**GBP130 – Glycophorin-binding protein 130, Plasmodium falciparum**

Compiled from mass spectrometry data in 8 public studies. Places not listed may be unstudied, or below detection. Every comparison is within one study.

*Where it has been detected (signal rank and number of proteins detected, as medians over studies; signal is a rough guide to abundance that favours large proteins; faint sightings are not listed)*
asexual blood stage (Plasmodium falciparum with Homo sapiens) [rank 110 of 5900 (1 study)]
stage V gametocytes [rank 120 of 2300 (1 study)]
cultured cells [rank 240 of 3800 (2 studies, 160 to 320)]
gametocytes [rank 910 of 3300 (2 studies, 650 to 1200)]
ookinetes [rank 650 of 1400 (1 study)]

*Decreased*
DPL deletion vs wild type, day 6 [Plasmodium falciparum IGP2 gametocytes in cultured human red blood cells]: 1.9-fold (n=4)
DPL deletion vs wild type, day 9 [Plasmodium falciparum IGP2 gametocytes in cultured human red blood cells]: 1.9-fold (n=4)
DPL deletion vs wild type, day 12 [Plasmodium falciparum IGP2 gametocytes in cultured human red blood cells]: 1.8-fold (n=4)

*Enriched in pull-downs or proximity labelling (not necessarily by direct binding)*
PhIL1-BirA-GFP with biotin vs wild-type 3D7 with biotin [streptavidin pull-downs from Plasmodium falciparum PfPhIL1-BirA-GFP blood-stage parasites vs streptavidin pull-downs from Plasmodium falciparum 3D7 blood-stage parasites]: 2.3-fold (n=2)
Pfs230-FLAG pull-down vs wild-type (untagged) pull-down [anti-FLAG pull-downs from stage V gametocytes of Plasmodium falciparum NF54/iGP2]: 2.4-fold (n=3)